**TG 18:2_34:6**

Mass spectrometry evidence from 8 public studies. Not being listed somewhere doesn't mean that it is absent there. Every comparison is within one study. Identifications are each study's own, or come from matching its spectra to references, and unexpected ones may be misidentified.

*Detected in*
- blood plasma (Homo sapiens): 3 studies
- blood serum (Homo sapiens): 1 study
- MCF-7 cells (Homo sapiens): 1 study
- T-47D cells (Homo sapiens): 1 study
- liver (Mus musculus): 1 study
- white adipose tissue (Myotis lucifugus): 1 study

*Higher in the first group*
- TLR3 ligand (48 h) vs no ligand, both preloaded with acetylated LDL, in bone marrow-derived macrophages from male C57BL/6J mice: 2.7x (n=4)
- TLR4 ligand (48 h) vs no ligand, both preloaded with acetylated LDL, in bone marrow-derived macrophages from male C57BL/6J mice: 5.2x (n=4)
- TLR7 ligand (48 h) vs no ligand, both preloaded with acetylated LDL, in bone marrow-derived macrophages from male C57BL/6J mice: 4.1x (n=4)